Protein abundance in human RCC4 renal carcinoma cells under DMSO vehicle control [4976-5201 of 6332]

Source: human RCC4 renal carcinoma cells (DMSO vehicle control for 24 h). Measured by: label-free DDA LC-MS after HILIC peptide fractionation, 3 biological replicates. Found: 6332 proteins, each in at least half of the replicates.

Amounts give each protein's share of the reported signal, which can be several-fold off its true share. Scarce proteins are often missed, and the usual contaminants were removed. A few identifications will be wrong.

rank,symbol,description,amount (ppm),detected in
4976,UBXN8,UBX domain-containing protein 8,11,2/3
4977,NDUFAF3,NADH dehydrogenase [ubiquinone] 1 alpha subcomplex assembly factor 3,11,2/3
4978,TMEM9,Proton-transporting V-type ATPase complex assembly regulator TMEM9,11,2/3
4979,AKAP8L,A-kinase anchor protein 8-like,11,3/3
4980,ANKRD2,Ankyrin repeat domain-containing protein 2,11,2/3
4981,AUP1,Lipid droplet-regulating VLDL assembly factor AUP1,11,2/3
4982,TEP1,Telomerase protein component 1,11,2/3
4983,FZD6,Frizzled-6,11,2/3
4984,CDC42EP3,Cdc42 effector protein 3,11,2/3
4985,RABGGTB,Geranylgeranyl transferase type-2 subunit beta,11,2/3
4986,ZFX,Zinc finger X-chromosomal protein,11,2/3
4987,PTPRD,Receptor-type tyrosine-protein phosphatase delta,11,3/3
4988,VASN,Vasorin,11,3/3
4989,ICMT,Protein-S-isoprenylcysteine O-methyltransferase,11,2/3
4990,RABGEF1,Rab5 GDP/GTP exchange factor,11,3/3
4991,GPATCH4,G patch domain-containing protein 4,11,3/3
4992,SRR,Serine racemase,11,2/3
4993,DUSP12,Dual specificity protein phosphatase 12,11,2/3
4994,DPH1,2-(3-amino-3-carboxypropyl)histidine synthase subunit 1,11,2/3
4995,RANBP9,Ran-binding protein 9,11,2/3
4996,TAF8,Transcription initiation factor TFIID subunit 8,11,2/3
4997,GTF2H2,General transcription factor IIH subunit 2,11,3/3
4998,UNG,Uracil-DNA glycosylase,11,2/3
4999,MAU2,MAU2 chromatid cohesion factor homolog,11,2/3
5000,TTC13,Tetratricopeptide repeat protein 13,11,2/3
5001,ALG5,Dolichyl-phosphate beta-glucosyltransferase,11,2/3
5002,RETREG2,Reticulophagy regulator 2,11,2/3
5003,CYP2U1,Cytochrome P450 2U1,11,2/3
5004,GLMN,Glomulin,11,2/3
5005,CXXC1,CXXC-type zinc finger protein 1,11,2/3
5006,PAX8,Paired box protein Pax-8,11,2/3
5007,IRF2BP2,Interferon regulatory factor 2-binding protein 2,11,3/3
5008,TTK,Dual specificity protein kinase TTK,11,3/3
5009,FPGS,"Folylpolyglutamate synthase, mitochondrial",11,2/3
5010,TPCN1,Two pore channel protein 1,11,2/3
5011,MTMR2,"Phosphatidylinositol-3,5-bisphosphate 3-phosphatase MTMR2",11,2/3
5012,AHCYL2,Adenosylhomocysteinase 3,11,2/3
5013,PSEN1,Presenilin-1,11,2/3
5014,USP40,Ubiquitin carboxyl-terminal hydrolase 40,11,2/3
5015,ARHGAP32,Rho GTPase-activating protein 32,11,2/3
5016,TRAPPC13,Trafficking protein particle complex subunit 13,11,2/3
5017,EZH2,Histone-lysine N-methyltransferase EZH2,11,2/3
5018,SEZ6L2,Seizure 6-like protein 2,11,3/3
5019,MRRF,"Ribosome-recycling factor, mitochondrial",11,3/3
5020,FBXO30,F-box only protein 30,11,2/3
5021,ZNF384,Zinc finger protein 384,11,2/3
5022,FAM91A1,Protein FAM91A1,11,2/3
5023,ARL2,ADP-ribosylation factor-like protein 2,11,2/3
5024,SPG11,Spatacsin,11,2/3
5025,ZHX1,Zinc fingers and homeoboxes protein 1,11,2/3
5026,ANAPC2,Anaphase-promoting complex subunit 2,11,2/3
5027,TMUB2,Transmembrane and ubiquitin-like domain-containing protein 2,11,2/3
5028,HAUS1,HAUS augmin-like complex subunit 1,11,3/3
5029,PPP2R5C,Serine/threonine-protein phosphatase 2A 56 kDa regulatory subunit gamma isoform,11,2/3
5030,DDHD2,Triacylglycerol hydrolase DDHD2,11,2/3
5031,TPBG,Trophoblast glycoprotein,11,2/3
5032,BRAP,BRCA1-associated protein,11,2/3
5033,PRKAB2,5'-AMP-activated protein kinase subunit beta-2,11,3/3
5034,ITSN2,Intersectin-2,11,2/3
5035,TMA16,Translation machinery-associated protein 16,11,2/3
5036,C6orf47,Uncharacterized protein C6orf47,11,2/3
5037,MBNL2,Muscleblind-like protein 2,11,2/3
5038,PRORP,Mitochondrial ribonuclease P catalytic subunit,11,2/3
5039,ARSA,Arylsulfatase A,11,2/3
5040,TMEM131,Transmembrane protein 131,11,2/3
5041,CTSH,Pro-cathepsin H,11,2/3
5042,ZNF687,Zinc finger protein 687,11,3/3
5043,MAP3K4,Mitogen-activated protein kinase kinase kinase 4,11,3/3
5044,MED20,Mediator of RNA polymerase II transcription subunit 20,11,2/3
5045,SMYD2,N-lysine methyltransferase SMYD2,11,2/3
5046,ABCB10,"ATP-binding cassette sub-family B member 10, mitochondrial",11,3/3
5047,ATF7IP,Activating transcription factor 7-interacting protein 1,11,2/3
5048,HOMER3,Homer protein homolog 3,11,3/3
5049,PLEKHA6,Pleckstrin homology domain-containing family A member 6,11,3/3
5050,NSL1,Kinetochore-associated protein NSL1 homolog,11,2/3
5051,MTM1,Myotubularin,11,2/3
5052,RANBP10,Ran-binding protein 10,11,2/3
5053,LATS1,Serine/threonine-protein kinase LATS1,11,2/3
5054,KAT7,Histone acetyltransferase KAT7,11,3/3
5055,FBXO4,F-box only protein 4,11,2/3
5056,IREB2,Iron-responsive element-binding protein 2,11,2/3
5057,ORC4,Origin recognition complex subunit 4,11,2/3
5058,IFNGR1,Interferon gamma receptor 1,11,2/3
5059,C3orf38,Uncharacterized protein C3orf38,11,2/3
5060,WASF1,Actin-binding protein WASF1,11,2/3
5061,HIVEP1,Zinc finger protein 40,11,2/3
5062,GAS6,Growth arrest-specific protein 6,11,3/3
5063,SCLY,Selenocysteine lyase,11,2/3
5064,MTERF4,"Transcription termination factor 4, mitochondrial",11,2/3
5065,USP33,Ubiquitin carboxyl-terminal hydrolase 33,11,2/3
5066,PLSCR3,Phospholipid scramblase 3,11,2/3
5067,FHIP1B,FHF complex subunit HOOK-interacting protein 1B,11,3/3
5068,KCNMA1,Calcium-activated potassium channel subunit alpha-1,11,3/3
5069,TMEM132A,Transmembrane protein 132A,11,2/3
5070,WDR48,WD repeat-containing protein 48,11,2/3
5071,TRIM65,E3 ubiquitin-protein ligase TRIM65,11,3/3
5072,MNAT1,CDK-activating kinase assembly factor MAT1,11,3/3
5073,WAC,WW domain-containing adapter protein with coiled-coil,11,2/3
5074,SLC38A1,Sodium-coupled neutral amino acid symporter 1,11,2/3
5075,CRIPT,Cysteine-rich PDZ-binding protein,11,2/3
5076,GMIP,GEM-interacting protein,11,2/3
5077,SPC25,Kinetochore protein Spc25,11,2/3
5078,MAPK8,Mitogen-activated protein kinase 8,11,3/3
5079,SPPL2A,Signal peptide peptidase-like 2A,11,2/3
5080,MLLT1,Protein ENL,11,2/3
5081,ECD,Protein ecdysoneless homolog,11,2/3
5082,SNAPIN,SNARE-associated protein Snapin,11,2/3
5083,CGGBP1,CGG triplet repeat-binding protein 1,11,2/3
5084,ASCC3,Activating signal cointegrator 1 complex subunit 3,11,2/3
5085,C1GALT1C1,C1GALT1-specific chaperone 1,11,2/3
5086,ITGB2,Integrin beta-2,11,2/3
5087,CTNNAL1,Alpha-catulin,11,2/3
5088,REEP4,Receptor expression-enhancing protein 4,11,2/3
5089,CENPC,Centromere protein C,11,2/3
5090,SPIN1,Spindlin-1,11,2/3
5091,AVEN,Cell death regulator Aven,11,2/3
5092,WDR33,pre-mRNA 3' end processing protein WDR33,11,3/3
5093,PMS1,PMS1 protein homolog 1,11,2/3
5094,SELENOI,Ethanolaminephosphotransferase 1,11,2/3
5095,NARS2,Asparaginyl-tRNA synthetase,11,2/3
5096,NISCH,Nischarin,11,2/3
5097,TSEN34,tRNA-splicing endonuclease subunit Sen34,11,2/3
5098,CBX8,Chromobox protein homolog 8,11,2/3
5099,CCNA2,Cyclin-A2,11,2/3
5100,ORC3,Origin recognition complex subunit 3,11,2/3
5101,NAGPA,N-acetylglucosamine-1-phosphodiester alpha-N-acetylglucosaminidase,11,2/3
5102,IGSF8,Immunoglobulin superfamily member 8,11,2/3
5103,LDAH,Lipid droplet-associated hydrolase,11,2/3
5104,F8A1,40-kDa huntingtin-associated protein,11,2/3
5105,GFM2,"Ribosome-releasing factor 2, mitochondrial",11,2/3
5106,DHX32,Putative pre-mRNA-splicing factor ATP-dependent RNA helicase DHX32,11,2/3
5107,ZNF22,Zinc finger protein 22,11,2/3
5108,ARFRP1,ADP-ribosylation factor-related protein 1,11,2/3
5109,RLIG1,RNA ligase 1,11,2/3
5110,COP1,E3 ubiquitin-protein ligase COP1,11,2/3
5111,SACS,Sacsin,10,2/3
5112,GOLM2,Protein GOLM2,10,2/3
5113,LCLAT1,Lysocardiolipin acyltransferase 1,10,3/3
5114,CHD1L,Chromodomain-helicase-DNA-binding protein 1-like,10,2/3
5115,PHF10,PHD finger protein 10,10,2/3
5116,THADA,tRNA (32-2'-O)-methyltransferase regulator THADA,10,2/3
5117,ECSIT,"Evolutionarily conserved signaling intermediate in Toll pathway, mitochondrial",10,2/3
5118,TRAPPC12,Trafficking protein particle complex subunit 12,10,2/3
5119,ARL14EP,ARL14 effector protein,10,2/3
5120,C17orf75,Protein Njmu-R1,10,2/3
5121,CHURC1,Protein Churchill,10,2/3
5122,MTMR10,Myotubularin-related protein 10,10,2/3
5123,IFT74,Intraflagellar transport protein 74 homolog,10,2/3
5124,SPG7,Mitochondrial inner membrane m-AAA protease component paraplegin,10,3/3
5125,MTIF2,"Translation initiation factor IF-2, mitochondrial",10,2/3
5126,TUBGCP5,Gamma-tubulin complex component 5,10,2/3
5127,APAF1,Apoptotic protease-activating factor 1,10,2/3
5128,SAC3D1,SAC3 domain-containing protein 1,10,2/3
5129,ALAD,Delta-aminolevulinic acid dehydratase,10,2/3
5130,TRAPPC11,Trafficking protein particle complex subunit 11,10,2/3
5131,MT-ND1,NADH-ubiquinone oxidoreductase chain 1,10,2/3
5132,COMMD10,COMM domain-containing protein 10,10,2/3
5133,NSUN6,tRNA (cytosine(72)-C(5))-methyltransferase NSUN6,10,2/3
5134,MTCL2,Microtubule cross-linking factor 2,10,3/3
5135,MOCS2,Molybdopterin synthase catalytic subunit,10,2/3
5136,INTS11,Integrator complex subunit 11,10,2/3
5137,ZNF280C,Zinc finger protein 280C,10,3/3
5138,PARL,"Presenilin-associated rhomboid-like protein, mitochondrial",10,2/3
5139,DLG3,Disks large homolog 3,10,3/3
5140,TCAF2,TRPM8 channel-associated factor 2,10,2/3
5141,CCND1,G1/S-specific cyclin-D1,10,2/3
5142,PLK1,Serine/threonine-protein kinase PLK1,10,3/3
5143,CELSR1,Cadherin EGF LAG seven-pass G-type receptor 1,10,2/3
5144,HSF1,Heat shock factor protein 1,10,2/3
5145,CRAT,Carnitine O-acetyltransferase,10,3/3
5146,OBI1,ORC ubiquitin ligase 1,10,2/3
5147,KCTD4,BTB/POZ domain-containing protein KCTD4,10,2/3
5148,CHMP1B,Charged multivesicular body protein 1b,10,2/3
5149,LRRC8D,Volume-regulated anion channel subunit LRRC8D,10,2/3
5150,SLMAP,Sarcolemmal membrane-associated protein,10,2/3
5151,SELENOH,Selenoprotein H,10,2/3
5152,TNS2,Tensin-2,10,2/3
5153,ZNF330,Zinc finger protein 330,10,2/3
5154,UBE2Q1,Ubiquitin-conjugating enzyme E2 Q1,10,2/3
5155,CHST14,Carbohydrate sulfotransferase 14,10,3/3
5156,TMEM115,Transmembrane protein 115,10,2/3
5157,GAN,Gigaxonin,10,3/3
5158,SIL1,Nucleotide exchange factor SIL1,10,2/3
5159,MAPK8IP3,C-Jun-amino-terminal kinase-interacting protein 3,10,2/3
5160,CAPN15,Calpain-15,10,2/3
5161,UBE2S,Ubiquitin-conjugating enzyme E2 S,10,2/3
5162,RAB6D,Ras-related protein Rab-6D,10,2/3
5163,NECTIN2,Nectin-2,10,3/3
5164,ELP3,Elongator complex protein 3,10,3/3
5165,EOGT,EGF domain-specific O-linked N-acetylglucosamine transferase,10,2/3
5166,MGA,MAX gene-associated protein,10,3/3
5167,COMMD4,COMM domain-containing protein 4,10,2/3
5168,ZNF592,Zinc finger protein 592,10,2/3
5169,ELL,RNA polymerase II elongation factor ELL,10,2/3
5170,NAA80,N-alpha-acetyltransferase 80,10,2/3
5171,INTS9,Integrator complex subunit 9,10,2/3
5172,SLC35F2,Solute carrier family 35 member F2,10,2/3
5173,KLHDC4,Kelch domain-containing protein 4,10,2/3
5174,ZFAND1,AN1-type zinc finger protein 1,10,2/3
5175,MTCL3,Microtubule cross-linking factor 3,10,3/3
5176,IGF1R,Insulin-like growth factor 1 receptor,10,3/3
5177,SMAD3,Mothers against decapentaplegic homolog 3,10,3/3
5178,ARID1B,AT-rich interactive domain-containing protein 1B,10,2/3
5179,XXYLT1,Xyloside xylosyltransferase 1,10,2/3
5180,SUFU,Suppressor of fused homolog,10,2/3
5181,TARBP1,tRNA (guanosine(18)-2'-O)-methyltransferase TARBP1,10,2/3
5182,TMEM256,Transmembrane protein 256,10,2/3
5183,PLD1,Phospholipase D1,10,2/3
5184,TRIAP1,TP53-regulated inhibitor of apoptosis 1,10,3/3
5185,WDR26,WD repeat-containing protein 26,10,2/3
5186,RNASEH2B,Ribonuclease H2 subunit B,10,2/3
5187,DTNB,Dystrobrevin beta,10,2/3
5188,TOM1L1,TOM1-like protein 1,10,2/3
5189,ASCC1,Activating signal cointegrator 1 complex subunit 1,10,3/3
5190,ME3,"NADP-dependent malic enzyme, mitochondrial",10,2/3
5191,HMG20A,High mobility group protein 20A,10,2/3
5192,SLC30A9,"Proton-coupled zinc antiporter SLC30A9, mitochondrial",10,2/3
5193,BRIP1,Fanconi anemia group J protein,10,2/3
5194,MBD1,Methyl-CpG-binding domain protein 1,10,2/3
5195,HRAS,GTPase HRas,10,2/3
5196,LENG9,Leukocyte receptor cluster member 9,10,2/3
5197,NCKIPSD,NCK-interacting protein with SH3 domain,10,2/3
5198,RANBP6,Ran-binding protein 6,10,3/3
5199,CDK16,Cyclin-dependent kinase 16,10,3/3
5200,CAMK1,Calcium/calmodulin-dependent protein kinase type 1,10,3/3
5201,SLC9A6,Sodium/hydrogen exchanger 6,10,2/3